## Rattus norvegicus Cd59 (CD59 glycoprotein)

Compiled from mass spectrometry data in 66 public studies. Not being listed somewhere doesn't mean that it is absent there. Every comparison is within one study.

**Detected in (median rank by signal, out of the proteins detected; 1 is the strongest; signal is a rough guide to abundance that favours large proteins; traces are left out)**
blood	rank 35 of 1400 (1 study)
lung	rank 140 of 5100 (3 studies, 140 to 570)
trigeminal ganglion	rank 150 of 4800 (1 study)
submandibular gland	rank 270 of 4700 (1 study)
spinal cord	rank 310 of 5500 (4 studies, 260 to 1300)
urine	rank 190 of 1900 (1 study)
atrial cardiomyocytes	rank 320 of 4400 (1 study)
testis	rank 320 of 3000 (4 studies, 180 to 700)
Sertoli cells	rank 410 of 4400 (1 study)
glomerulus	rank 700 of 6200 (1 study)
bone marrow mesenchymal stromal cells	rank 790 of 7300 (1 study)
spleen	rank 520 of 2600 (1 study)
cerebrospinal fluid	rank 230 of 480 (1 study)
skeletal muscle	rank 540 of 2600 (2 studies, 390 to 680)
medial prefrontal cortex	rank 770 of 4500 (1 study)
muscle	rank 440 of 1400 (1 study)
spinal dorsal horn	rank 480 of 1700 (1 study)
kidney	rank 800 of 4000 (6 studies, 460 to 1200)
hippocampus	rank 940 of 5200 (6 studies, 580 to 1600)
nucleus accumbens	rank 1100 of 5900 (2 studies, 1000 to 1100)
heart	rank 900 of 4200 (9 studies, middle half 510 to 1500)
kidney tubules	rank 1100 of 5900 (1 study)
cerebral cortex	rank 910 of 3900 (1 study)
medial amygdala	rank 1000 of 4500 (1 study)
primitive heart tube	rank 1300 of 7100 (1 study)
right atrium	rank 1300 of 5700 (1 study)
cardiomyocytes	rank 1300 of 5500 (1 study)
right ventricle	rank 1200 of 5300 (1 study)
heart left ventricle	rank 1000 of 3300 (4 studies, 610 to 1500)
left atrium	rank 1300 of 5600 (1 study)
spermatids	rank 1200 of 4200 (1 study)
lateral septum	rank 1100 of 3800 (1 study)
brain	rank 1000 of 3100 (8 studies, middle half 360 to 1100)
R28 cells	rank 1200 of 4200 (1 study)
left ventricle	rank 1400 of 5400 (1 study)
biotube graft	rank 780 of 1600 (1 study)
neocortex	rank 1100 of 3300 (1 study)
spermatocytes	rank 1300 of 4300 (1 study)
liver	rank 1600 of 4600 (3 studies, 780 to 2800)
colon	rank 1000 of 1800 (1 study)
NR8383 cells	rank 2100 of 6000 (1 study)
frontal cortex	rank 2200 of 5800 (2 studies, 1100 to 3200)
heart primordium	rank 2700 of 7200 (1 study)
neurointermediate lobe of pituitary	rank 2800 of 7400 (2 studies, 2200 to 3400)

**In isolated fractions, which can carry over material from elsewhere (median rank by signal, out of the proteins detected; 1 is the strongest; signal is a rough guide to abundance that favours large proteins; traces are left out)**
cortical neurons, cell surface	rank 120 of 830 (1 study)
brain, synaptic vesicles	rank 270 of 2300 (2 studies, 240 to 310)
spermatids, manchette	rank 250 of 1700 (1 study)
hippocampus, synaptosomes	rank 610 of 2100 (1 study)

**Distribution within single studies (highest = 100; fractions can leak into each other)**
lung 100, testis 74, brain 54, heart 41, down to liver 4
microvascular fragment spheroids 100, angiotumoroids 18, tumor cell spheroids 9

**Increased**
angiotumoroid (tumor cells plus microvascular fragments) vs tumor cell spheroid [angiotumoroids of primary rat breast tumor cells co-cultured with adipose-derived microvascular fragments in low-attachment culture vs spheroids of primary rat breast tumor cells grown in low-attachment culture]: 2-fold (n=4)
cryoapplication spinal cord injury site vs intact (15 h) [spinal cord of adult Sprague-Dawley rats]: 1.7-fold (n=2)

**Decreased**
angiotumoroid (tumor cells plus microvascular fragments) vs microvascular fragment spheroid [angiotumoroids of primary rat breast tumor cells co-cultured with adipose-derived microvascular fragments in low-attachment culture vs spheroids of rat adipose-derived microvascular fragments grown in low-attachment culture]: 5.2-fold (n=4)
bronchopulmonary dysplasia model with vehicle vs sham [lungs of neonatal rats]: quantified only in Sham (n=6)
Tbx18 transduction vs GFP transduction [neonatal rat ventricular myocytes in culture]: 1.5-fold (n=5)

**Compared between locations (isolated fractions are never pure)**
synaptic vesicle fraction vs synaptosome fraction [Rattus norvegicus brain]: 2.7-fold higher (n=3)
brain vs liver [Rattus norvegicus]: quantified only in brain (n=3)
defect callus with scaffold vs contralateral bone, diabetic rats, 21 days [femoral bone tissue of rats]: 1.4-fold higher (n=4)
kidney vs lung [Rattus norvegicus]: 3.9-fold lower (n=8, technical repeats)
kidney vs liver [Rattus norvegicus]: quantified only in kidney (n=3)
liver vs brain [Rattus norvegicus]: 15-fold lower (n=8, technical repeats)
lung vs kidney [Rattus norvegicus]: 1.8-fold higher (n=4)
leg muscle vs kidney [Rattus norvegicus]: 1.8-fold higher (n=4)
testis vs kidney [Rattus norvegicus]: 1.7-fold higher (n=4)